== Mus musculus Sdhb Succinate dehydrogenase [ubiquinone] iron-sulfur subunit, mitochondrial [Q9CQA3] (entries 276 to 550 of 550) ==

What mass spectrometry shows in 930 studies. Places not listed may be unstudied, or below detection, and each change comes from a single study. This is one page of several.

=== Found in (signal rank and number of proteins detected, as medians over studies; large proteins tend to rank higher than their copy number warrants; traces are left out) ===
- dentate gyrus; rank 920 of 3800 (2 studies, 860 to 980)
- Hepa 1-6 cells; rank 1200 of 6100 (2 studies, 840 to 1500)
- RIL-175 cells; rank 650 of 1900 (1 study)
- marginal zone B cells; rank 1100 of 4900 (1 study)
- splenic marginal zone B cells; rank 1100 of 4900 (1 study)
- B16-F10 cells; rank 1300 of 7400 (1 study)
- pulmonary artery smooth muscle cells; rank 720 of 2200 (1 study)
- small cell lung cancer cells; rank 1200 of 5700 (1 study)
- retinal progenitor cells; rank 1100 of 4700 (1 study)
- lens; rank 860 of 3100 (2 studies, 730 to 990)
- CLU177 cells; rank 1000 of 4100 (1 study)
- RAW264.7 cells (Mus musculus with Streptococcus suis); rank 840 of 2800 (1 study)
- ileum (Mus musculus with Schistosoma mansoni); rank 520 of 1100 (1 study)
- cone photoreceptors; rank 540 of 1100 (1 study)
- ML-1 cells; rank 1300 of 7000 (1 study)
- small mesenteric artery; rank 530 of 1100 (1 study)
- induced regulatory T cells; rank 1000 of 3800 (1 study)
- NIH-3T3 cells; rank 1100 of 4900 (7 studies, 740 to 1900)
- germinal vesicle oocytes; rank 1000 of 3800 (2 studies, 800 to 1200)
- bone marrow neutrophils; rank 1000 of 3700 (4 studies, 410 to 2800)
- LM3 cells; rank 1300 of 5800 (1 study)
- pericytes; rank 1200 of 5000 (1 study)
- colonic mucus; rank 660 of 1500 (1 study)
- cancer-associated fibroblasts; rank 1300 of 5500 (1 study)
- embryo head; rank 1500 of 7400 (1 study)
- naive CD4+ T cells; rank 950 of 3100 (3 studies, 740 to 980)
- cortical thymic epithelial cells; rank 950 of 2900 (1 study)
- mini-oocytes; rank 1400 of 6000 (1 study)
- iKras PDAC cells; rank 1300 of 5100 (1 study)
- bEnd.3 cells; rank 1300 of 5300 (2 studies)
- KPK cells; rank 1100 of 3700 (1 study)
- muscle stem cells; rank 1400 of 5900 (2 studies, 440 to 2300)
- suprachiasmatic nucleus; rank 700 of 1500 (1 study)
- naive CD8+ T cells; rank 1200 of 4700 (2 studies, 840 to 1600)
- aortic arch; rank 800 of 1900 (2 studies, 530 to 1100)
- activated CD4+ T cells; rank 1200 of 4600 (2 studies, 1000 to 1400)
- cochlea; rank 660 of 1300 (1 study)
- urine; rank 830 of 2000 (1 study)
- middle cerebral artery; rank 610 of 1100 (1 study)
- lineage-negative bone marrow cells; rank 1200 of 4000 (1 study)
- cardiac endothelial cells; rank 870 of 2100 (1 study)
- 2-cell embryo; rank 810 of 1800 (2 studies, 740 to 880)
- intestinal crypt (Paneth cell-enriched); rank 600 of 1000 (1 study)
- gonadal white adipose tissue; rank 630 of 1000 (1 study)
- dorsal root ganglion macrophages; rank 840 of 1900 (1 study)
- skeletal muscle endothelial cells; rank 560 of 810 (1 study)
- splenic CD4+ T cells; rank 820 of 1700 (1 study)
- abscess interface (Mus musculus with Staphylococcus aureus); rank 950 of 2200 (1 study)
- Pfa1 cells; rank 1300 of 4100 (1 study)
- 1-cell embryo; rank 910 of 2000 (2 studies, 810 to 1000)
- metaphase II oocytes; rank 830 of 1600 (1 study)
- oocytes; rank 920 of 2000 (7 studies, 210 to 1300)
- CT26 cells; rank 950 of 2100 (1 study)
- MPC3 cells; rank 1000 of 2500 (1 study)
- Renca cells; rank 630 of 920 (1 study)
- blood myeloid cells; rank 1700 of 6000 (1 study)
- Hoxb8-derived neutrophils; rank 1400 of 3900 (1 study)
- lung neutrophils; rank 1400 of 4000 (2 studies, 630 to 2200)
- full-grown oocytes; rank 1300 of 3200 (2 studies, 910 to 1700)
- Pfa1 embryonic fibroblasts; rank 1000 of 1900 (1 study)
- nucleus pulposus; rank 1500 of 4300 (1 study)
- liver endothelial cells; rank 1500 of 4100 (1 study)
- oocytes and preimplantation embryos; rank 1200 of 2600 (1 study)
- mIMCD-3 cells; rank 1900 of 5100 (2 studies, 1000 to 2700)
- synovial fluid cells; rank 1600 of 3100 (1 study)
- saliva; rank 1600 of 2700 (1 study)
- MH22a cells; rank 2400 of 6300 (1 study)
- cerebrospinal fluid; rank 1600 of 2800 (1 study)
- pancreatic ductal adenocarcinoma xenograft (Homo sapiens with Mus musculus); rank 1800 of 2800 (1 study)
- mammary xenograft tumor (Homo sapiens with Mus musculus); rank 3400 of 8100 (1 study)

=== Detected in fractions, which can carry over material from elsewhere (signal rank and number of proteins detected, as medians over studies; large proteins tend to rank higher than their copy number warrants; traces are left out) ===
- brown adipocytes, mitochondria; rank 30 of 3200 (1 study)
- kidney tubular epithelial cells, mitochondria; rank 37 of 1400 (1 study)
- heart, membranes; rank 70 of 3800 (2 studies, 49 to 90)
- heart, mitochondria; rank 44 of 890 (15 studies, middle half 30 to 50)
- brown adipose tissue, mitochondria; rank 50 of 1100 (7 studies, 29 to 70)
- kidney, mitochondria; rank 52 of 1100 (2 studies, 43 to 60)
- liver, mitochondria; rank 83 of 1600 (9 studies, middle half 77 to 87)
- heart, amyloid fibrils; rank 36 of 310 (1 study)
- bone marrow, membranes; rank 190 of 8500 (1 study)
- primary hepatocytes, insoluble fraction; rank 98 of 2200 (1 study)
- striatum, synaptic mitochondria; rank 69 of 1000 (1 study)
- kidney, extracted fraction; rank 110 of 2300 (1 study)
- skeletal muscle, mitochondria; rank 58 of 680 (2 studies, 52 to 64)
- hepatic stellate cells, membranes; rank 140 of 3900 (1 study)
- skeletal muscle, soluble fraction; rank 130 of 3100 (1 study)
- gastrocnemius muscle, soluble fraction; rank 170 of 4300 (1 study)
- cerebral cortex, synaptoneurosomes; rank 200 of 5500 (2 studies, 160 to 230)
- liver, cytoplasm; rank 220 of 6600 (1 study)
- brain, mitochondria; rank 140 of 2400 (3 studies, 110 to 140)
- hippocampus, P2 membrane fraction; rank 150 of 2900 (1 study)
- striatum, synaptosomes; rank 250 of 7800 (1 study)
- hippocampus, synaptosomes; rank 180 of 3900 (6 studies, 120 to 600)
- prefrontal cortex, synaptic membranes; rank 180 of 3100 (1 study)
- intestinal organoids, mitochondria; rank 170 of 2700 (1 study)
- striatum, synaptic membranes; rank 170 of 2700 (2 studies, 120 to 230)
- liver, membranes; rank 200 of 3500 (1 study)
- liver, nuclear extract; rank 290 of 6500 (1 study)
- GT1-7 cells, mitochondria; rank 220 of 3400 (1 study)
- brain, synaptoneurosomes; rank 250 of 4300 (1 study)
- heart left ventricle, soluble fraction; rank 240 of 3800 (1 study)
- GT1-7 cells, light organelle pellet; rank 230 of 3500 (1 study)
- kidney, nuclear extract; rank 330 of 7200 (1 study)
- frontal cortex, synaptosomes; rank 240 of 3000 (1 study)
- brain, mitochondrial-derived vesicles; rank 81 of 330 (1 study)
- inferior colliculus, synaptosome-enriched P2 fraction; rank 310 of 4700 (1 study)
- synaptosomes; rank 220 of 2300 (2 studies, 180 to 250)
- cortical neuron soma, soma; rank 360 of 5800 (1 study)
- brain microvessels, microvascular fragments; rank 460 of 9100 (1 study)
- retina, membranes; rank 320 of 4200 (1 study)
- cerebellar neurons, axons; rank 170 of 1100 (1 study)
- skeletal muscle, myofibrillar fraction; rank 170 of 1100 (1 study)
- triceps brachii muscle, myofibrillar fraction; rank 110 of 460 (1 study)
- brain and spinal cord, myelin; rank 350 of 4400 (1 study)
- brain, membranes; rank 330 of 3700 (4 studies, 75 to 560)
- heart, decellularized extracellular matrix; rank 280 of 2600 (1 study)
- brain, synaptosomes; rank 250 of 1800 (1 study)
- striatum synaptosomes, synaptosomes; rank 290 of 2500 (1 study)
- skeletal muscle, cytosol; rank 230 of 1500 (1 study)
- cerebral cortex, synaptic membranes; rank 210 of 1100 (1 study)
- retina photoreceptor segments, photoreceptor segments; rank 340 of 3000 (1 study)
- cerebral cortex, synaptosomes; rank 500 of 6400 (2 studies, 440 to 550)
- mesothelial cells, membranes; rank 490 of 6000 (1 study)
- striatum, crude synaptosomes; rank 180 of 830 (1 study)
- splenic dendritic cells, intracellular compartment; rank 240 of 1500 (1 study)
- skeletal muscle, insoluble fraction; rank 280 of 1800 (1 study)
- dental epithelium, nucleus; rank 300 of 2000 (1 study)
- cerebral cortex, synaptic fraction; rank 280 of 1700 (1 study)
- brain, myelin; rank 280 of 1600 (1 study)
- heart, integral membranes; rank 230 of 1100 (1 study)
- cerebellum, synaptic membranes; rank 400 of 3000 (1 study)
- cortical neuron neurites, neurites; rank 490 of 4500 (1 study)
- small intestine, extracellular vesicles; rank 220 of 900 (1 study)
- hippocampus, synaptic membranes; rank 400 of 2900 (1 study)
- Engelbreth-Holm-Swarm sarcoma, extracellular matrix; rank 310 of 1600 (1 study)
- sciatic nerve, myelin; rank 240 of 1000 (1 study)
- C2C12 cells, cytoplasm; rank 660 of 6900 (1 study)
- embryonic fibroblasts, membranes; rank 490 of 3700 (1 study)
- skeletal muscle, integral membranes; rank 270 of 1100 (1 study)
- spinal cord, insoluble fraction; rank 510 of 3800 (1 study)
- cortical neurons, axons; rank 290 of 1100 (1 study)
- brain, synaptic vesicles; rank 490 of 3100 (1 study)
- forebrain, integral membranes; rank 390 of 1900 (1 study)
- stem cells, chromatin; rank 600 of 4300 (1 study)
- lung, nuclear extract; rank 810 of 7400 (1 study)
- hippocampus, FACS-sorted mossy fiber synaptosomes; rank 490 of 2400 (1 study)
- embryonic stem cells, nuclear extract; rank 620 of 3800 (1 study)
- small intestinal epithelial cells, membranes; rank 830 of 6400 (1 study)
- gonadal white adipocytes, culture medium; rank 900 of 6900 (1 study)
- urinary bladder, integral membranes; rank 460 of 1800 (1 study)
- kidney, integral membranes; rank 460 of 1700 (1 study)
- primary myoblasts, cytoplasm; rank 720 of 3800 (1 study)
- tail tendon, soluble fraction; rank 600 of 2600 (1 study)
- brain, nucleus; rank 850 of 3100 (1 study)
- iKras PDAC cells, OOPS organic phase; rank 810 of 2800 (1 study)
- embryonic stem cells, nucleus; rank 1300 of 6700 (1 study)
- lung, extracellular vesicles; rank 1100 of 3600 (1 study)
- cerebral cortex, cytosol; rank 1800 of 8200 (1 study)

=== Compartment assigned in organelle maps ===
- mitochondrion; cortical neurons, primary neurons, liver, E14TG2a cells, RAW264.7 cells

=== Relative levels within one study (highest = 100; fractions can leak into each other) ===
- heart mitochondria 100, brown adipose tissue mitochondria 79, kidney mitochondria 47, liver mitochondria 46
- left ventricle 100, right ventricle 96, right atrium 42, left atrium 40
- heart 100, kidney 59, liver 50, skeletal muscle 47, down to spleen 35
- intestinal smooth muscle 100, intestinal villus 81, intestinal crypt (Paneth cell-enriched) 35
- kidney 100, lung 20, thymus 5, spleen 4
- kidney 100, liver 64, brain 35
- heart 100, skeletal muscle 32, kidney 17, brain 14, down to small intestine 3
- dorsal spinal cord 100, dorsal root ganglion 41, paw skin 20, sciatic nerve 20
- fractions of 4T1 cells: blebbisomes 100, motile vesicles 100, 2800 g pellet 83, large extracellular vesicles 15, down to small extracellular vesicles 1

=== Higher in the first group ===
- mTOR inhibitor (2 days) vs normal E4.5 — single pre-implantation mouse embryos — 1.6× (n=5)
- 4 weeks vs 1 week of age — brain of C57BL/6J mice — 2× (n=9)
- 12 weeks high-fat diet vs chow diet, in wild type — brown adipose tissue of mice — 1.7× (n=4)
- Zbed6 knockout vs wild type — C2C12 mouse myoblast cells — 1.8×
- wild-type LSD1 rescue vs Lsd1 knockout — mouse CCE embryonic stem cells — 1.4× (n=4)
- catalytic-mutant LSD1 (A540E/K662A) rescue vs Lsd1 knockout — mouse CCE embryonic stem cells — 1.3× (n=4)
- differentiated enterocyte-like state (Wnt inhibition with IWP-2) vs crypt-like state (Wnt stimulation with CHIR99021) — mini-gut organoids grown from mouse Lgr5+ intestinal stem cells in Matrigel — 1.9× (n=3)
- differentiated (Wnt inhibition, IWP-2) vs crypt-like (Wnt stimulation, CHIR99021) — mini-gut organoids grown in Matrigel from mouse Lgr5+ intestinal stem cells — 1.8× (n=3)
- 4 weeks vs 1 week of age — kidney of C57BL/6J mice — 3.1× (n=10)
- AML1-ETO-driven vs MLL-AF9-driven leukemia — leukemia stem cell-enriched GFP+Kit+ bone marrow cells from mice transplanted with LSK cells transduced with an oncogene — 2.5× (n=4)
- IMT vs vehicle, both on a high-fat diet — liver tissue of adult male C57BL/6N mice on a high-fat diet — 1.6× (n=3)
- IMT vs vehicle, both on a chow diet — ultrapure mitochondria isolated from liver of adult male C57BL/6N mice on a chow diet — 1.7× (n=3)
- IMT vs vehicle, both on a high-fat diet — ultrapure mitochondria isolated from liver of adult male C57BL/6N mice on a high-fat diet — 1.6× (n=3)
- 4 weeks vs 1 week of age — liver of C57BL/6J mice — 1.7× (n=10)
- liver-specific Lonp1 knockout vs wild type — liver of mice — 1.6× (n=3)
- 4F mini-oocytes (day 21) vs in vivo fully grown oocytes — oocyte-like cells (mini-oocytes) induced in culture from mouse embryonic stem cells vs fully grown oocytes collected from ovaries of mice — 1.7× (n=3)
- 8F mini-oocytes (day 21) vs in vivo fully grown oocytes — oocyte-like cells (mini-oocytes) induced in culture from mouse embryonic stem cells vs fully grown oocytes collected from ovaries of mice — 1.5× (n=3)
- Mfn2 knockout vs control, at 8 weeks — YFP-high sorted Purkinje neurons of mice — 1.5× (n=3)
- DMXAA (4 h) vs DMSO — serum-free conditioned medium of mouse RAW264.7 macrophage cells — 1.7× (n=3)
- zygotene vs leptotene spermatocytes — sorted male germ cells from mouse testis — 1.7× (n=3)
- cold (5 °C) vs thermoneutral (30 °C), 3 weeks — subcutaneous white adipose tissue of male C57BL/6J mice — 4.1× (n=5)
- 5% protein vs 20% protein diet, both high-carbohydrate, wild type — white adipose tissue of mice — 2.2× (n=4)

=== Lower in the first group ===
- Lactobacillus reuteri lysate vs untreated, day 8 of differentiation — 3T3-L1 adipocytes differentiated in culture — 2× (n=4)
- activated vs naive — primary B cells from mouse lymph nodes — 2.2× (n=3)
- 24 h starvation vs untreated — cultured Kras-driven mouse cancer cells (PMXS vector control line) — 1.3× (n=3)
- Cct8 knockout vs wild type, resting — naive CD4 T cells sorted from lymph nodes of mice — 2× (n=3)
- Citrobacter rodentium infection (14 days) vs uninfected, in epithelial Dhps-deleted mice — isolated colonic epithelial cells of mice — 1.6× (n=3)
- epithelial Dhps deletion vs floxed control, both infected with Citrobacter rodentium — isolated colonic epithelial cells of mice — 1.5× (n=3)
- wild-type C. rodentium-attached cells (6 dpi) vs uninfected — EpCAM+ colonic epithelial cells sorted from distal colon of C57BL/6 mice — 1.4× (n=3)
- CRM12 C. rodentium-attached cells (6 dpi) vs uninfected — EpCAM+ colonic epithelial cells sorted from distal colon of C57BL/6 mice — 1.5× (n=3)
- Usp30 knockout vs wild type, IL-2 maintained — in vitro activated cytotoxic T lymphocytes from mouse, maintained in IL-2 — 6.2× (n=4)
- Usp30 knockout vs wild type, both restimulated with anti-CD3 for 4.5 h — in vitro activated cytotoxic T lymphocytes from mouse, maintained in IL-2 — 5.5× (n=4)
- Usp30 knockout vs wild type, both restimulated with anti-CD3 for 4.5 h plus cycloheximide — in vitro activated cytotoxic T lymphocytes from mouse, maintained in IL-2 — 6.8× (n=4)
- Hpb infection (day 14) vs naive, in mast cell ST2 cKO mice — duodenum of adult MCPT5Cre x ST2f/f mast cell ST2 conditional knockout mice — 1.6× (n=4)
- 48 h of epiblast-like cell induction vs untreated — mouse embryonic stem cells (E14TG2a) differentiated towards epiblast-like cells — 1.6× (n=4)
- serum/LIF steady state vs 2iL ground state — mouse E14Tg2a embryonic stem cells — 2.1× (n=3)
- epiblast-like stem cells (72 h) vs 2iL ground state — mouse E14Tg2a embryonic stem cells — 1.8× (n=3)
- 2iL to serum/LIF for 1 day vs 2iL — mouse E14Tg2a embryonic stem cells — 1.8× (n=3)
- 2iL to serum/LIF for 3 days vs 2iL — mouse E14Tg2a embryonic stem cells — 1.8× (n=3)
- 2iL to serum/LIF for 7 days vs 2iL — mouse E14Tg2a embryonic stem cells — 1.8× (n=3)
- Lsd1 knockout vs wild type — mouse CCE embryonic stem cells — 1.3× (n=4)
- epiblast-like cells (48 h differentiation) vs naive embryonic stem cells, both wild type — epiblast-like cells differentiated for 48 h from mouse J1 embryonic stem cells vs naive mouse J1 embryonic stem cells cultured in 2i/LIF — 1.9× (n=3)
- 8 weeks high-fat diet vs 8 weeks regular chow — epididymal visceral white adipose tissue of mice — 3.7× (n=5)
- 4 weeks high-fat diet then 4 weeks chow vs 8 weeks regular chow — epididymal visceral white adipose tissue of mice — 3.2× (n=5)
- 48 h vs 0 h — mouse embryonic stem cell-derived gastruloids — 1.8× (n=3)
- 72 h vs 0 h — mouse embryonic stem cell-derived gastruloids — 2.1× (n=3)
- 96 h vs 0 h — mouse embryonic stem cell-derived gastruloids — 1.6× (n=3)
- medium from Atg7 knockout adipocytes vs medium from wild type adipocytes, both on high-fat diet — medium conditioned for 24 h by gonadal white adipose tissue adipocytes from high-fat-diet-fed mice — 1.6× (n=4)
- heterozygous Chchd10 mutant knock-in vs wild type — heart tissue of mice — 2.4× (n=4)
- Mterf4 knockout vs control — Percoll-purified mitochondria from hearts of mice — 1.6× (n=4)
- Lrpprc knockout vs control — Percoll-purified mitochondria from hearts of mice — 1.6× (n=3)
- Barth syndrome model vs wild type, both given solvent — heart tissue of mice — 1.9× (n=3)
- Rbm20 P635L knock-in vs wild type — NP-40 soluble fraction of left ventricles of 14-17 week old mice — 1.6× (n=6)
- Rbm20 R636Q knock-in vs wild type — NP-40 soluble fraction of left ventricles of 14-17 week old mice — 1.5× (n=6)
- day 4 neutrophils vs day 0 progenitors, control cells — neutrophils differentiated from mouse Hoxb8 cells for 4 days vs mouse Hoxb8 cell-derived progenitors, before differentiation — 1.6× (n=3)
- LPS (24 h) vs untreated, in wild type cells — immortalized adult-derived mouse microglial (IMG) cells — 1.9× (n=3)
- LPS (24 h) vs untreated, in Kdm5b knockout cells — immortalized adult-derived mouse microglial (IMG) cells — 1.6× (n=3)
- Pam3CSK4 (100 ng/mL, 6 h) vs untreated — immortalized bone-marrow-derived macrophages from mice — 1.8× (n=3)
- Pam3CSK4 priming then transfected Kdo2-lipid A vs untreated — immortalized bone-marrow-derived macrophages from mice — 2.1× (n=3)
- Pam3CSK4 priming then transfected lipid IVa vs untreated — immortalized bone-marrow-derived macrophages from mice — 2.3× (n=3)
- wild-type Citrobacter rodentium infection vs uninfected — intestinal epithelial cells isolated from the colon of mice — 1.6× (n=2)
- unilateral ureteral obstruction vs sham operation — kidney of adult mice — 4.4× (n=5)
- postnatal day 30 vs postnatal day 1, wild type — whole lenses of postnatal day 30 C57BL/6J mice vs whole lenses of postnatal day 1 C57BL/6J mice — 1.5× (n=3)
- DEN-induced tumor vs nontumor tissue of DEN-treated mice — mitochondria isolated from liver of adult C3H/HeJ mice — 1.7× (n=9)
- Apc/Smad4 intestinal cancer cachexia vs wild-type littermates, males — liver of C57BL/6N-background mice — 1.4× (n=2)
- SEKI melanoma xenograft cachexia vs tumour-free controls, females — liver of BALB/c nude mice — 1.4× (n=2)
- MYC-driven hepatocellular carcinoma (MYC on) vs normal liver (MYC off) — liver of LAP-tTA/tetO-MYC mice — 4.2× (n=9)
- hepatocyte-specific Atg7 knockout vs control — cytoplasmic fraction of livers from 3-month-old C57BL/6 mice — 1.6×
- hepatocyte Atg7 knockout with p62 S351A vs control — cytoplasmic fraction of livers from 3-month-old C57BL/6 mice — 1.5×
- Neisseria OMVs (50 µg/mL, 24 h) vs PBS — mouse macrophages in culture — 2.2× (n=3)
- LPS (100 ng/ml, 24 h) vs untrained — macrophages differentiated in culture from mouse Hoxb8 progenitors with M-CSF — 1.5× (n=4)
- lean-mouse adipocyte EVs (ultracentrifugation) vs vehicle — SILAC heavy-labelled mouse MIN6 insulinoma cells — 1.5× (n=4)
- monocytic MDSC vs TAM — purified monocytic myeloid-derived suppressor cells differentiated ex vivo from bone marrow of C57BL/6 mice vs ex vivo differentiated bone marrow-derived myeloid cells of C57BL/6 mice cultured in B16F0-MCSF conditioned medium — 3.3× (n=3)
- postnatal day 5 vs day 2 — oocytes isolated from mouse ovaries — 2.1× (n=6)
- Mycobacterium abscessus infection vs uninfected — microvesicles isolated from culture medium of mouse RAW 264.7 macrophages — 2.1× (n=3)
- Pkp2 conditional knockout vs control — right ventricle of mice — 1.6× (n=5)
- smooth muscle-specific LRP1 knockout vs wild type — superior mesenteric artery of 14-week-old mice — 1.5× (n=4)

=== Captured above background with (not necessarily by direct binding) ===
- Twinkle-APEX2 vs empty vector — APEX2 proximity-labelling streptavidin pull-downs from mouse C2C12 myoblasts — quantified only in Twinkle-APEX2 (n=3)
- Twinkle-K320E-APEX2 vs empty vector — APEX2 proximity-labelling streptavidin pull-downs from mouse C2C12 myoblasts — quantified only in K320E-APEX2 (n=3)
- doxycycline-induced V2 complementation vs no doxycycline — BiCAP GFP-trap pull-downs of FAM134B1-Venus fragment complexes from C2C12 myotubes — 2.1× (n=4)
- wild-type bait pull-down vs control pull-down — affinity pull-downs from cultured mouse cells — 2.1× (n=3)
- photocatalyst CAT-S labeling vs no-catalyst control — streptavidin pull-downs of mitochondrial proximity-labeled proteins from dissociated kidney cells of healthy C57BL/6 mice — 2.4× (n=3)
- SSBP1 antibody vs PABPC1 antibody — antibody-guided proximity-labeling pull-downs from mouse RAW264.7 macrophage cells — 3.5× (n=3)
- B2 SINE 5' fragment RNA pull-down vs biotin-only pull-down — sciatic nerve axoplasm of mice, pulled down with biotinylated RNA — 3× (n=3)
- B2 SINE 3' fragment RNA pull-down vs biotin-only pull-down — sciatic nerve axoplasm of mice, pulled down with biotinylated RNA — 2.4× (n=3)

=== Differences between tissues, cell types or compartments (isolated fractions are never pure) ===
- MoVes vs small EVs — extracellular vesicles from mouse 4T1 breast cancer cells — 130× higher (n=3)
- MoVes vs large EVs — extracellular vesicles from mouse 4T1 breast cancer cells — 5.6× higher (n=3)
- pericentric heterochromatin vs whole nuclei, brain — Mus musculus brain — 16× lower (n=3)
- GFP-positive interneurons vs GFP-negative cells, both from sham mice — Mus musculus — 1.6× lower (n=6)
- dorsal spinal cord vs dorsal root ganglia — Mus musculus — 2.5× higher (n=6)
- heart vs skeletal muscle — Mus musculus — 2.1× higher (n=4)
- crypt region (Paneth cell-enriched) vs villi — laser-capture microdissected regions of mouse small intestine — 2.3× lower (n=3)
- crypt region (Paneth cell-enriched) vs smooth muscle — laser-capture microdissected regions of mouse small intestine — 2.7× lower (n=3)
- kidney vs brain — Mus musculus — 2.8× higher (n=2)
- kidney vs liver, ZT7 — Mus musculus nuclear extract — 2.1× higher (n=3)
- abscess vs cortex, 4 days post infection — Mus musculus — 7× lower (n=3)
- left atrium vs left ventricle — heart tissue of mice — 2.5× lower (n=3)
- liver vs heart — Mus musculus mitochondria — 2.1× lower (n=5)
- liver vs brain — Mus musculus — 1.8× higher (n=2)
- lung vs kidney — Mus musculus — 5.6× lower (n=3)
- lung vs liver, ZT10 — Mus musculus nuclear extract — 5.7× lower (n=3)
- outer nuclear layer vs photoreceptor segments, in control mice — Mus musculus — 9.9× lower (n=6)
- right atrium vs right ventricle — heart tissue of mice — 2.3× lower (n=3)
- type IIx vs type IIb fibers — myosin-heavy-chain-immunolabeled, laser-microdissected skeletal muscle fibers from soleus and tibialis anterior of wild-type mice — 1.7× higher (n=13)
- epithelial cell-enriched fraction vs whole jejunum tissue — Mus musculus — 1.8× higher (n=9)
- TIS vs parental cell lysate — Mus musculus T-cell blasts — 3.3× lower (n=3)
- TIS vs parental cell lysate — Mus musculus T-cell blasts — 6.5× lower (n=3)
- exosomes vs parental cell lysate — Mus musculus T-cell blasts — 9.5× lower (n=3)